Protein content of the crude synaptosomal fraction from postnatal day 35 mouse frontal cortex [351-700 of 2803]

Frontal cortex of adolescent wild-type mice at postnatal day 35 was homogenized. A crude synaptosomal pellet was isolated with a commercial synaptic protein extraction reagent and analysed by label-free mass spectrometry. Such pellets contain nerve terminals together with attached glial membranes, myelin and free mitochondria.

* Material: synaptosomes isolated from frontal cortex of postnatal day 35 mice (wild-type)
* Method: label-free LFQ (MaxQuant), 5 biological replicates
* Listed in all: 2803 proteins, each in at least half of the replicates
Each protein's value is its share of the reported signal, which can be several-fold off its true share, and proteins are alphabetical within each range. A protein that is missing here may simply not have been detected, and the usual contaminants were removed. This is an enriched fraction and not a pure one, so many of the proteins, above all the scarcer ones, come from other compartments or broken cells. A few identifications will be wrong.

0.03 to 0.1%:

| gene | protein name |
| --- | --- |
| Aak1 | AP2-associated protein kinase 1 |
| Acly | ATP-citrate synthase |
| Actr1a | Alpha-centractin |
| Actr1b | Beta-centractin |
| Adam23 | Disintegrin and metalloproteinase domain-containing protein 23 |
| Add2 | Beta-adducin |
| Ak1 | Adenylate kinase isoenzyme 1 |
| Akr1a1 | Aldo-keto reductase family 1 member A1 |
| Alcam | CD166 antigen |
| Aldh2 | Aldehyde dehydrogenase, mitochondrial |
| Ank2 | Ankyrin-2 |
| Ap1b1 | AP-1 complex subunit beta-1 |
| Arf3/Arf1 | ADP-ribosylation factor 3 |
| Arpc2 | Actin-related protein 2/3 complex subunit 2 |
| Arpc3 | Actin-related protein 2/3 complex subunit 3 |
| Arpc5 | Actin-related protein 2/3 complex subunit 5 |
| Arpc5l | Actin-related protein 2/3 complex subunit 5-like protein |
| Auh | Methylglutaconyl-CoA hydratase, mitochondrial |
| Baiap2 | BAR/IMD domain-containing adapter protein 2 |
| C1qbp | Complement component 1 Q subcomponent-binding protein, mitochondrial |
| Cadps | Calcium-dependent secretion activator 1 |
| Camk2d | Calcium/calmodulin-dependent protein kinase type II subunit delta |
| Cand1 | Cullin-associated NEDD8-dissociated protein 1 |
| Cap2 | Adenylyl cyclase-associated protein 2 |
| Cbr1 | Carbonyl reductase [NADPH] 1 |
| Cct2 | T-complex protein 1 subunit beta |
| Cct3 | T-complex protein 1 subunit gamma |
| Cct4 | T-complex protein 1 subunit delta |
| Cct5 | T-complex protein 1 subunit epsilon |
| Cct6a | T-complex protein 1 subunit zeta |
| Cct7 | T-complex protein 1 subunit eta |
| Cct8 | T-complex protein 1 subunit theta |
| Cd200 | OX-2 membrane glycoprotein |
| Cd81 | CD81 antigen |
| Cdh13 | Cadherin-13 |
| Cdh2 | Cadherin-2 |
| Cds2 | Phosphatidate cytidylyltransferase 2 |
| Chchd6 | MICOS complex subunit Mic25 |
| Coro1c | Coronin-1C |
| Cox5b | Cytochrome c oxidase subunit 5B, mitochondrial |
| Cox6a1 | Cytochrome c oxidase subunit 6A1, mitochondrial |
| Cse1l | Exportin-2 |
| Cspg5 | Chondroitin sulfate proteoglycan 5 |
| Ctbp1 | C-terminal-binding protein 1 |
| Ctsb | Cathepsin B |
| Ctsd | Cathepsin D |
| Cyrib | CYFIP-related Rac1 interactor B |
| Dbi | Acyl-CoA-binding protein |
| Dctn2 | Dynactin subunit 2 |
| Dnajc6 | Auxilin |
| Dnm1l | Dynamin-1-like protein |
| Dync1h1 | Cytoplasmic dynein 1 heavy chain 1 |
| Dynll2 | Dynein light chain 2, cytoplasmic |
| Echs1 | Enoyl-CoA hydratase, mitochondrial |
| Efhd2 | EF-hand domain-containing protein D2 |
| Eif4a2 | Eukaryotic initiation factor 4A-II |
| Eif4h | Eukaryotic translation initiation factor 4H |
| Fabp5 | Fatty acid-binding protein 5 |
| Fabp7 | Fatty acid-binding protein, brain |
| Fasn | Fatty acid synthase |
| Gna11 | Guanine nucleotide-binding protein subunit alpha-11 |
| Gnaz | Guanine nucleotide-binding protein G(z) subunit alpha |
| Gnb5 | Guanine nucleotide-binding protein subunit beta-5 |
| Gpd1l | Glycerol-3-phosphate dehydrogenase 1-like protein |
| Gsk3b | Glycogen synthase kinase-3 beta |
| Hacd3 | Very-long-chain (3R)-3-hydroxyacyl-CoA dehydratase 3 |
| Hmgb1 | High mobility group protein B1 |
| Hnrnpd | Heterogeneous nuclear ribonucleoprotein D0 |
| Hnrnpu | Heterogeneous nuclear ribonucleoprotein U |
| Homer1 | Homer protein homolog 1 |
| Hsd17b10 | 3-hydroxyacyl-CoA dehydrogenase type-2 |
| Hspa4 | Heat shock 70 kDa protein 4 |
| Hsph1 | Heat shock protein 105 kDa |
| Icam5 | Intercellular adhesion molecule 5 |
| Ina | Alpha-internexin |
| L1cam | Neural cell adhesion molecule L1 |
| Lancl2 | LanC-like protein 2 |
| Lgi1 | Leucine-rich glioma-inactivated protein 1 |
| Lxn | Latexin |
| Mal2 | Protein MAL2 |
| Map1lc3a | Microtubule-associated protein 1 light chain 3 alpha |
| Map2k1 | Dual specificity mitogen-activated protein kinase kinase 1 |
| Map2k4 | Dual specificity mitogen-activated protein kinase kinase 4 |
| Mapk1 | Mitogen-activated protein kinase 1 |
| Mapre1 | Microtubule-associated protein RP/EB family member 1 |
| Mgst3 | Glutathione S-transferase 3, mitochondrial |
| Mpp2 | MAGUK p55 subfamily member 2 |
| Mtnd5 | NADH-ubiquinone oxidoreductase chain 5 |
| Mtx2 | Metaxin-2 |
| Myh10 | Myosin-10 |
| Myo5a | Unconventional myosin-Va |
| Napa | Alpha-soluble NSF attachment protein |
| Napg | Gamma-soluble NSF attachment protein |
| Ncam1 | Neural cell adhesion molecule 1 |
| Ncam2 | Neural cell adhesion molecule 2 |
| Nceh1 | Neutral cholesterol ester hydrolase 1 |
| Ndufa12 | NADH dehydrogenase [ubiquinone] 1 alpha subcomplex subunit 12 |
| Ndufb5 | NADH dehydrogenase [ubiquinone] 1 beta subcomplex subunit 5, mitochondrial |
| Ndufb7 | NADH dehydrogenase [ubiquinone] 1 beta subcomplex subunit 7 |
| Ndufb9 | NADH dehydrogenase [ubiquinone] 1 beta subcomplex subunit 9 |
| Ndufs8 | NADH dehydrogenase [ubiquinone] iron-sulfur protein 8, mitochondrial |
| Ndufv2 | NADH dehydrogenase [ubiquinone] flavoprotein 2, mitochondrial |
| Necap1 | Adaptin ear-binding coat-associated protein 1 |
| Nfasc | Neurofascin |
| Nherf1 | Na(+)/H(+) exchange regulatory cofactor NHE-RF1 |
| Nipsnap2 | Protein NipSnap homolog 2 |
| Ntrk2 | BDNF/NT-3 growth factors receptor |
| Ogdhl | 2-oxoglutarate dehydrogenase-like, mitochondrial |
| Opa1 | Dynamin-like GTPase OPA1, mitochondrial |
| Otub1 | Ubiquitin thioesterase OTUB1 |
| Oxr1 | Oxidation resistance protein 1 |
| Pabpc1 | Polyadenylate-binding protein 1 |
| Pafah1b1 | Platelet-activating factor acetylhydrolase IB subunit beta |
| Park7 | Parkinson disease protein 7 homolog |
| Pcbp1 | Poly(rC)-binding protein 1 |
| Pck2 | Phosphoenolpyruvate carboxykinase [GTP], mitochondrial |
| Pclo | Protein piccolo |
| Pcmt1 | Protein-L-isoaspartate(D-aspartate) O-methyltransferase |
| Pde2a | cGMP-dependent 3',5'-cyclic phosphodiesterase |
| Pfkl | ATP-dependent 6-phosphofructokinase, liver type |
| Pfkp | ATP-dependent 6-phosphofructokinase, platelet type |
| Pfn1 | Profilin-1 |
| Phf24 | PHD finger protein 24 |
| Plec | Plectin |
| Plppr4 | Phospholipid phosphatase-related protein type 4 |
| Ppp1cb | Serine/threonine-protein phosphatase PP1-beta catalytic subunit |
| Ppp2ca | Serine/threonine-protein phosphatase 2A catalytic subunit alpha isoform |
| Ppp3cb | Serine/threonine-protein phosphatase 2B catalytic subunit beta isoform |
| Prdx4 | Peroxiredoxin-4 |
| Prnp | Major prion protein |
| Prrt2 | Proline-rich transmembrane protein 2 |
| Psma5 | Proteasome subunit alpha type-5 |
| Psma6 | Proteasome subunit alpha type-6 |
| Ptges3 | Prostaglandin E synthase 3 |
| Purb | Transcriptional regulator protein Pur-beta |
| Pygb | Glycogen phosphorylase, brain form |
| Rab10 | Ras-related protein Rab-10 |
| Rab3b | Ras-related protein Rab-3B |
| Rab5a | Ras-related protein Rab-5A |
| Rab5c | Ras-related protein Rab-5C |
| Rack1 | Small ribosomal subunit protein RACK1 |
| Rala | Ras-related protein Ral-A |
| Ran | GTP-binding nuclear protein Ran |
| Rhoa | Transforming protein RhoA |
| Rock2 | Rho-associated protein kinase 2 |
| Rpl11 | Large ribosomal subunit protein uL5 |
| Rpl12 | Large ribosomal subunit protein uL11 |
| Rpl14 | Large ribosomal subunit protein eL14 |
| Rpl18 | Large ribosomal subunit protein eL18 |
| Rpl18a | Large ribosomal subunit protein eL20 |
| Rpl21 | Large ribosomal subunit protein eL21 |
| Rpl22 | Large ribosomal subunit protein eL22 |
| Rpl23 | Large ribosomal subunit protein uL14 |
| Rpl27 | Large ribosomal subunit protein eL27 |
| Rpl30 | Large ribosomal subunit protein eL30 |
| Rpl36 | Large ribosomal subunit protein eL36 |
| Rpl5 | Large ribosomal subunit protein uL18 |
| Rpl6 | Large ribosomal subunit protein eL6 |
| Rpl7 | Large ribosomal subunit protein uL30 |
| Rpl8 | Large ribosomal subunit protein uL2 |
| Rplp2 | Large ribosomal subunit protein P2 |
| Rpn1 | Dolichyl-diphosphooligosaccharide--protein glycosyltransferase subunit 1 |
| Rps12 | Small ribosomal subunit protein eS12 |
| Rps14 | Small ribosomal subunit protein uS11 |
| Rps15a | Small ribosomal subunit protein uS8 |
| Rps16 | Small ribosomal subunit protein uS9 |
| Rps18 | Small ribosomal subunit protein uS13 |
| Rps19 | Small ribosomal subunit protein eS19 |
| Rps2 | Small ribosomal subunit protein uS5 |
| Rps3 | Small ribosomal subunit protein uS3 |
| Rps3a | Small ribosomal subunit protein eS1 |
| Rps4x | Small ribosomal subunit protein eS4 |
| Rps8 | Small ribosomal subunit protein eS8 |
| Septin5 | Septin |
| Sfxn1 | Sideroflexin-1 |
| Sfxn5 | Sideroflexin-5 |
| Sgip1 | SH3-containing GRB2-like protein 3-interacting protein 1 |
| Sh3glb2 | Endophilin-B2 |
| Shank1 | SH3 and multiple ankyrin repeat domains protein 1 |
| Slc25a13 | Electrogenic aspartate/glutamate antiporter SLC25A13, mitochondrial |
| Slc32a1 | Vesicular inhibitory amino acid transporter |
| Slc6a11 | Sodium- and chloride-dependent GABA transporter 3 |
| St13 | Hsc70-interacting protein |
| Stip1 | Stress-induced-phosphoprotein 1 |
| Stmn1 | Stathmin |
| Stum | Protein stum homolog |
| Stx12 | Syntaxin-12 |
| Synpo | Synaptopodin |
| Synpr | Synaptoporin |
| Tcp1 | T-complex protein 1 subunit alpha |
| Tkt | Transketolase |
| Tmod2 | Tropomodulin-2 |
| Tpm3 | Tropomyosin 3, gamma |
| Tpt1 | Translationally-controlled tumor protein |
| Ttyh1 | Protein tweety homolog 1 |
| Uqcrh | Cytochrome b-c1 complex subunit 6, mitochondrial |
| Usp5 | Ubiquitin carboxyl-terminal hydrolase 5 |
| Vapb | Vesicle-associated membrane protein-associated protein B |
| Vdac2 | Non-selective voltage-gated ion channel VDAC2 |
| Vps26b | Vacuolar protein sorting-associated protein 26B |
| Vps35 | Vacuolar protein sorting-associated protein 35 |

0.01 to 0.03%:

| gene | protein |
| --- | --- |
| Abi2 | Abl interactor 2 |
| Acaa2 | 3-ketoacyl-CoA thiolase, mitochondrial |
| Acadl | Long-chain specific acyl-CoA dehydrogenase, mitochondrial |
| Acsl6 | Long-chain-fatty-acid--CoA ligase 6 |
| Actn4 | Alpha-actinin-4 |
| Actr3b | Actin-related protein 3B |
| Adam22 | Disintegrin and metalloproteinase domain-containing protein 22 |
| Ap3d1 | AP-3 complex subunit delta-1 |
| Apoe | Apolipoprotein E |
| Aqp4 | Aquaporin-4 |
| Arhgap32 | Rho GTPase-activating protein 32 |
| Asrgl1 | Isoaspartyl peptidase/L-asparaginase |
| Atp1b3 | Sodium/potassium-transporting ATPase subunit beta-3 |
| Bckdha | 2-oxoisovalerate dehydrogenase subunit alpha, mitochondrial |
| Cacna2d1 | Voltage-dependent calcium channel subunit alpha-2/delta-1 |
| Cadm4 | Cell adhesion molecule 4 |
| Cfl2 | Cofilin-2 |
| Chchd3 | MICOS complex subunit Mic19 |
| Cotl1 | Coactosin-like protein |
| Csnk2a1 | Casein kinase II subunit alpha |
| Cstb | Cystatin-B |
| Cttn | Src substrate cortactin |
| Cyb5r3 | NADH-cytochrome b5 reductase 3 |
| Cyfip2 | Cytoplasmic FMR1-interacting protein 2 |
| Dars1 | Aspartate--tRNA ligase, cytoplasmic |
| Ddt | D-dopachrome decarboxylase |
| Diras2 | GTP-binding protein Di-Ras2 |
| Dlg3 | Disks large homolog 3 |
| Dlgap4 | Disks large-associated protein 4 |
| Dmxl2 | DmX-like protein 2 |
| Dusp3 | Dual specificity protein phosphatase 3 |
| Eif4a1 | Eukaryotic initiation factor 4A-I |
| Esd | S-formylglutathione hydrolase |
| Etfa | Electron transfer flavoprotein subunit alpha, mitochondrial |
| Fkbp8 | Peptidyl-prolyl cis-trans isomerase FKBP8 |
| Flot1 | Flotillin-1 |
| Fus | RNA-binding protein FUS |
| Fxyd6 | FXYD domain-containing ion transport regulator 6 |
| G3bp2 | Ras GTPase-activating protein-binding protein 2 |
| Gdap1 | Ganglioside-induced differentiation-associated protein 1 |
| Gja1 | Gap junction alpha-1 protein |
| Gpd1 | Glycerol-3-phosphate dehydrogenase [NAD(+)], cytoplasmic |
| Gpr158 | Metabotropic glycine receptor |
| Grm3 | Metabotropic glutamate receptor 3 |
| Gstm5 | Glutathione S-transferase Mu 5 |
| H2bc4/H2bc9/H2bc7/… | Histone H2B type 1-C/E/G |
| Hadhb | Trifunctional enzyme subunit beta, mitochondrial |
| Hepacam | Hepatic and glial cell adhesion molecule |
| Hnrnpa2b1 | Heterogeneous nuclear ribonucleoproteins A2/B1 |
| Hprt1 | Hypoxanthine-guanine phosphoribosyltransferase |
| Hsd17b4 | Peroxisomal multifunctional enzyme type 2 |
| Igsf8 | Immunoglobulin superfamily member 8 |
| Impa1 | Inositol monophosphatase 1 |
| Itgb6 | Integrin beta-6 |
| Kcnab2 | Voltage-gated potassium channel subunit beta-2 |
| Kiaa0513 | Uncharacterized protein KIAA0513 |
| Kpnb1 | Importin subunit beta-1 |
| Lap3 | Cytosol aminopeptidase |
| Letm1 | Mitochondrial proton/calcium exchanger protein |
| Lingo1 | Leucine-rich repeat and immunoglobulin-like domain-containing nogo receptor-interacting protein 1 |
| Mag | Myelin-associated glycoprotein |
| Maoa | Amine oxidase [flavin-containing] A |
| Mapre2 | Microtubule-associated protein RP/EB family member 2 |
| Mark2 | Serine/threonine-protein kinase MARK2 |
| Mcu | Calcium uniporter protein, mitochondrial |
| Me3 | NADP-dependent malic enzyme, mitochondrial |
| Mgll | Monoglyceride lipase |
| Mpc2 | Mitochondrial pyruvate carrier 2 |
| Mtnd4 | NADH-ubiquinone oxidoreductase chain 4 |
| Nap1l1 | Nucleosome assembly protein 1-like 1 |
| Nckap1 | Nck-associated protein 1 |
| Ndrg2 | Protein NDRG2 |
| Ndrg3 | Protein NDRG3 |
| Ndufa5 | NADH dehydrogenase [ubiquinone] 1 alpha subcomplex subunit 5 |
| Ndufb11 | NADH dehydrogenase [ubiquinone] 1 beta subcomplex subunit 11, mitochondrial |
| Nme2 | Nucleoside diphosphate kinase B |
| Npepps | Puromycin-sensitive aminopeptidase |
| Nrcam | Neuronal cell adhesion molecule |
| Olfm1 | Noelin |
| Osbpl1a | Oxysterol-binding protein-related protein 1 |
| Pa2g4 | Proliferation-associated protein 2G4 |
| Pacs1 | Phosphofurin acidic cluster sorting protein 1 |
| Pafah1b2 | Platelet-activating factor acetylhydrolase IB subunit alpha2 |
| Pak1 | Serine/threonine-protein kinase PAK 1 |
| Pc | Pyruvate carboxylase, mitochondrial |
| Pccb | Propionyl-CoA carboxylase beta chain, mitochondrial |
| Pdhx | Pyruvate dehydrogenase protein X component, mitochondrial |
| Pdia6 | Protein disulfide-isomerase A6 |
| Pgm2l1 | Glucose 1,6-bisphosphate synthase |
| Pgrmc1 | Membrane-associated progesterone receptor component 1 |
| Phgdh | D-3-phosphoglycerate dehydrogenase |
| Phyhip | Phytanoyl-CoA hydroxylase-interacting protein |
| Phyhipl | Phytanoyl-CoA hydroxylase-interacting protein-like |
| Pip5k1c | Phosphatidylinositol 4-phosphate 5-kinase type-1 gamma |
| Pitpna | Phosphatidylinositol transfer protein alpha isoform |
| Pld3 | 5'-3' exonuclease PLD3 |
| Pmm1 | Phosphomannomutase 1 |
| Ppm1e | Protein phosphatase 1E |
| Ppp1ca | Serine/threonine-protein phosphatase PP1-alpha catalytic subunit |
| Ppp1cc | Serine/threonine-protein phosphatase PP1-gamma catalytic subunit |
| Ppp1r9b | Neurabin-2 |
| Ppp2r2a | Serine/threonine-protein phosphatase 2A 55 kDa regulatory subunit B alpha isoform |
| Prkaca | cAMP-dependent protein kinase catalytic subunit alpha |
| Prkacb | cAMP-dependent protein kinase catalytic subunit beta |
| Prkcb | Protein kinase C beta type |
| Psat1 | Phosphoserine aminotransferase |
| Psma7 | Proteasome subunit alpha type-7 |
| Psmb5 | Proteasome subunit beta type-5 |
| Qdpr | Dihydropteridine reductase |
| Rab35 | Ras-related protein Rab-35 |
| Rab6b | Ras-related protein Rab-6B |
| Rap1b | Ras-related protein Rap-1b |
| Rpl10a | Ribosomal protein |
| Rpl13 | Large ribosomal subunit protein eL13 |
| Rpl15 | Large ribosomal subunit protein eL15 |
| Rpl17 | Large ribosomal subunit protein uL22 |
| Rpl27a | Large ribosomal subunit protein uL15 |
| Rpl3 | Large ribosomal subunit protein uL3 |
| Rpl31 | Large ribosomal subunit protein eL31 |
| Rpl4 | Large ribosomal subunit protein uL4 |
| Rpn2 | Dolichyl-diphosphooligosaccharide--protein glycosyltransferase subunit 2 |
| Rps11 | Small ribosomal subunit protein uS17 |
| Rps17 | Small ribosomal subunit protein eS17 |
| Rps20 | Small ribosomal subunit protein uS10 |
| Rps24 | Small ribosomal subunit protein eS24 |
| Rps26 | Small ribosomal subunit protein eS26 |
| Rps7 | Small ribosomal subunit protein eS7 |
| Samm50 | Sorting and assembly machinery component 50 homolog |
| Scn2b | Sodium channel regulatory subunit beta-2 |
| Scp2 | Sterol carrier protein 2 |
| Scrn1 | Secernin-1 |
| Sdhc | Succinate dehydrogenase cytochrome b560 subunit, mitochondrial |
| Sh3bgrl3 | SH3 domain-binding glutamic acid-rich-like protein 3 |
| Skp1 | S-phase kinase-associated protein 1 |
| Slc1a4 | Neutral amino acid transporter A |
| Slc25a1 | Tricarboxylate transport protein, mitochondrial |
| Slc4a10 | Sodium-driven chloride bicarbonate exchanger |
| Slc6a17 | Sodium-dependent neutral amino acid transporter SLC6A17 |
| Slc8a1 | Sodium/calcium exchanger 1 |
| Smap1 | Stromal membrane-associated protein 1 |
| Taldo1 | Transaldolase |
| Tmem132b | Transmembrane protein 132B |
| Tspan7 | Tetraspanin-7 |
| Tst | Thiosulfate sulfurtransferase |
| Twf2 | Twinfilin-2 |
| Ube2l3 | Ubiquitin-conjugating enzyme E2 L3 |
| Ube2v1 | Ubiquitin-conjugating enzyme E2 variant 1 |
| Vapa | Vesicle-associated membrane protein-associated protein A |
| Wdr7 | WD repeat-containing protein 7 |